## Dmel\CG10560 (GH11066p), Drosophila melanogaster [Q9VBS3]

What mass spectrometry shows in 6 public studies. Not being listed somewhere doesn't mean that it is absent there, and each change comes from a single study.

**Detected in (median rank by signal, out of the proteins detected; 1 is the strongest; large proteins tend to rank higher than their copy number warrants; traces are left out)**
- larva | rank 2400 of 5100 (2 studies, 1700 to 3100)
- prepupa | rank 3100 of 6900 (1 study)
- head | rank 2800 of 5300 (3 studies, 1300 to 3200)

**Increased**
- POLγ exonuclease-deficient mtDNA mutator vs tamas wild-type control — fat body of third instar Drosophila melanogaster larvae — 2.2× (n=4)
- P. entomophila infection (6 h) vs uninfected — dissected guts of adult male Drosophila melanogaster — 1.8× (n=5)
- P. entomophila infection (16 h) vs uninfected — dissected guts of adult female Drosophila melanogaster — 1.6× (n=5)
- heterozygous atg2 mutation vs mtDNA mutator alone — whole third instar Drosophila melanogaster larvae — 3.3× (n=4)
- heterozygous dilp1 mutation vs mtDNA mutator alone — whole third instar Drosophila melanogaster larvae — 4× (n=4)
- heterozygous tim14 mutation vs mtDNA mutator alone — whole third instar Drosophila melanogaster larvae — 3× (n=4)

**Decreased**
- POLγ exonuclease-deficient mtDNA mutator vs tamas wild-type control — whole third instar Drosophila melanogaster larvae — 2.4× (n=4)
- Lsp2 knockdown vs control — Drosophila melanogaster prepupae — 1.6× (n=6)